# Gallus gallus HARS Histidine--tRNA ligase

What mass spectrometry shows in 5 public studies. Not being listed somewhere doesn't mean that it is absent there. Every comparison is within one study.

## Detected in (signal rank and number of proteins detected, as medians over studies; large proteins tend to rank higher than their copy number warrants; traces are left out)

- midbrain	no. 300 of 5800 (1 study)
- DT40 cells	no. 440 of 6100 (1 study)
- chondrogenic micromass culture	no. 940 of 5900 (1 study)
- bursa of Fabricius (Gallus gallus with Reticuloendotheliosis virus)	no. 1200 of 5600 (1 study)
- liver	no. 850 of 1200 (1 study)

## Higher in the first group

- chondrogenic micromass cultures from chicken embryonic limb bud chondroprogenitor cells | day 15 vs day 1 of chondrogenic culture | 1.6x (n=3)
- chondrogenic micromass cultures from chicken embryonic limb bud chondroprogenitor cells | day 6 vs day 1 of chondrogenic culture | 1.5x (n=3)